# Metabolites in spent culture medium of human BT-474 breast cancer cells (vehicle control)

This is the culture medium collected after BT-474 human breast cancer cells spent 24 h in RPMI-1640 with dialyzed fetal bovine serum and DMSO vehicle. The medium was extracted with methanol and analysed with a targeted negative-mode LC-MS panel. Its contents reflect both the medium formulation and what the cells consumed or released.

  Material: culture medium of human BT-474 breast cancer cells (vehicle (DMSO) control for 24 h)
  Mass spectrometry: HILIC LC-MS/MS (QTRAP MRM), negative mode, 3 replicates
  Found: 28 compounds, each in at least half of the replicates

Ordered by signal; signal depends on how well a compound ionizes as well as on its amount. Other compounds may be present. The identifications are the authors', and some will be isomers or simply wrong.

| molecule | detected in |
| --- | --- |
| Glucose | 3/3 |
| Glutamic acid | 3/3 |
| Arginine | 3/3 |
| Aspartic acid | 3/3 |
| Cystine | 3/3 |
| Asparagine | 3/3 |
| Phenylalanine | 3/3 |
| Lactic acid | 3/3 |
| Palmitic acid | 3/3 |
| Alanine | 3/3 |
| Citric acid | 2/3 |
| Taurine | 3/3 |
| Malic acid | 3/3 |
| Pyruvic acid | 3/3 |
| myo-Inositol | 3/3 |
| 2-Oxoglutaric acid | 3/3 |
| Formic acid | 3/3 |
| Butyric acid | 3/3 |
| Uric acid | 3/3 |
| Folic acid | 3/3 |
| Propionic acid | 3/3 |
| Palmitoleic acid | 3/3 |
| Citrulline | 3/3 |
| Stearic acid | 3/3 |
| Cysteine | 3/3 |
| Fumaric acid | 3/3 |
| Riboflavin | 3/3 |
| FAD | 3/3 |

Lactate and pyruvate are also present and may come in part from cellular release.